== Danio rerio Ubiquitin-conjugating enzyme E2 G1 (ube2g1a) ==

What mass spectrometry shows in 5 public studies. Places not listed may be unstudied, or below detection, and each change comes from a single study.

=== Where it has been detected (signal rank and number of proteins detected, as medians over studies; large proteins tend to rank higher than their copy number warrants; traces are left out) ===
• endothelial cells: #970 of 2000 (1 study)
• PAC2 cells: #1900 of 6400 (1 study)
• sperm: #2000 of 4700 (1 study)
• larval trunk: #3400 of 6800 (1 study)
• ventricle: #3200 of 5000 (1 study)
• atrium: #3700 of 5300 (1 study)

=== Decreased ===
• day 14 (stationary phase) vs day 8 (exponential phase) — zebrafish PAC2 embryonic cell line cultured cells — 1.7-fold (n=4)
• day 28 (late stationary phase) vs day 4 (early exponential phase) — zebrafish PAC2 embryonic cell line cultured cells — 2.3-fold (n=3)
• day 18 (early stationary phase) vs day 7 (mid-exponential phase) — zebrafish PAC2 embryonic cell line cultured cells — 2.6-fold (n=3)